## 2-Methylglutaric acid

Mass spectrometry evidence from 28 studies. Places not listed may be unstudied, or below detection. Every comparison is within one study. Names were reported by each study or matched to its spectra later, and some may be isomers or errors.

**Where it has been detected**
urine (Homo sapiens)	4 studies
blood serum (Homo sapiens)	2 studies
feces (Homo sapiens)	2 studies
cultured cells (Acinetobacter johnsonii)	1 study
cultured cells (Acinetobacter radioresistens)	1 study
fruit (Eriobotrya japonica)	1 study
keratinocytes (Homo sapiens)	1 study
melanoma cells (Homo sapiens)	1 study
fibroblasts (Homo sapiens)	1 study
blood plasma (Homo sapiens)	1 study
prostate (Homo sapiens)	1 study
jejunum lumen (Homo sapiens)	1 study
urine (Mus musculus)	1 study
urine (Mus musculus with Bacteroides thetaiotaomicron with Collinsella aerofaciens with Eubacterium rectale with Parabacteroides distasonis with Edwardsiella tarda)	1 study
urine (Mus musculus with Bacteroides thetaiotaomicron with Collinsella aerofaciens with Eubacterium rectale with Parabacteroides distasonis with Edwardsiella tarda with Clostridium sporogenes)	1 study
urine (Mus musculus with Bacteroides thetaiotaomicron)	1 study
podocytes (Mus musculus)	1 study
cerebrospinal fluid (Mus musculus)	1 study
cecal contents (Mus musculus)	1 study
cecal contents (Mus musculus with Eggerthella lenta)	1 study
large intestine contents (Mus musculus)	1 study
large intestine contents (Mus musculus with Eggerthella lenta)	1 study
small intestine contents (Mus musculus)	1 study
small intestine contents (Mus musculus with Eggerthella lenta)	1 study
extraocular muscle (Mus musculus)	1 study
quadriceps muscle (Mus musculus)	1 study
liver (Mus musculus)	1 study
splenic Tfh cells (Mus musculus)	1 study
fruit (Prunus armeniaca)	1 study
right atrium (Rattus norvegicus)	1 study
feces (Sus scrofa)	1 study
feces (Sus scrofa with Escherichia coli)	1 study

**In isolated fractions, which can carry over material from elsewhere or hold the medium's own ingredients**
cultured cells, culture medium (Acinetobacter johnsonii)	1 study
cultured cells, culture medium (Acinetobacter radioresistens)	1 study
reactor water, culture medium (microbial community)	1 study

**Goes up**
last week before death vs more than 12 weeks before death, in urine of patients with lung cancer: 2.9× (n=25)

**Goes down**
Crohn's disease vs non-IBD controls, in human stool samples: 2.5× (n=56)
infested gallery phloem vs adjacent uninfested phloem, in phloem of green ash (Fraxinus pennsylvanica) trees infested by emerald ash borer, sampled in a natural forest: quantified only in Green ash adjacent phloem (n=4)
insulin pre-perfusion before ischemia and reperfusion vs ischemia and reperfusion without insulin, in right atrial tissue of ex vivo Langendorff-perfused rat hearts: 9.6× (n=3)